== Rgs6, Regulator of G-protein signaling 6 in Rattus norvegicus ==

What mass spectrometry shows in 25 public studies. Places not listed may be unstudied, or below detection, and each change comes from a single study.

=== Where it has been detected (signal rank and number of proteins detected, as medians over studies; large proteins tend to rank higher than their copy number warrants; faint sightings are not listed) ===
right atrium; rank 1500 of 5700 (1 study)
left atrium; rank 1500 of 5600 (1 study)
medial prefrontal cortex; rank 1500 of 4500 (1 study)
frontal cortex; rank 1800 of 5800 (2 studies, 1600 to 1900)
cerebellar white matter; rank 1800 of 4900 (1 study)
brain; rank 1600 of 3600 (4 studies, 290 to 2700)
neocortex; rank 1600 of 3300 (1 study)
nucleus accumbens; rank 2100 of 5900 (2 studies, 1500 to 2800)
cerebellum molecular layer; rank 2200 of 5100 (1 study)
cerebral cortex; rank 1900 of 3900 (1 study)
hippocampus; rank 2200 of 5000 (6 studies, 1400 to 3700)
heart; rank 2400 of 5500 (2 studies, 1600 to 3200)
trigeminal ganglion; rank 2200 of 4800 (1 study)
right ventricle; rank 2500 of 5300 (1 study)
medial amygdala; rank 2300 of 4500 (1 study)
left ventricle; rank 2700 of 5400 (1 study)
heart left ventricle; rank 2200 of 3300 (1 study)
spinal cord; rank 3700 of 6700 (2 studies, 3200 to 4200)

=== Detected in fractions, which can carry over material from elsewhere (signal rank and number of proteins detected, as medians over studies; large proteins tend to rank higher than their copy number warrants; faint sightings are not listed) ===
frontal cortex, synaptosomes; rank 1700 of 6700 (1 study)

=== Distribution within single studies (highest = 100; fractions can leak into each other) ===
left atrium 100, right atrium 83, right ventricle 39, left ventricle 29

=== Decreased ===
Tbx18 transduction vs GFP transduction [neonatal rat ventricular myocytes in culture]: 1.8× (n=5)

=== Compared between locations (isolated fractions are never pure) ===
synaptic vesicle fraction vs synaptosome fraction [Rattus norvegicus brain]: 3.2× lower (n=3)
left atrium vs left ventricle [heart tissue of rats]: 3.2× higher (n=3)
right atrium vs right ventricle [heart tissue of rats]: 2.1× higher (n=3)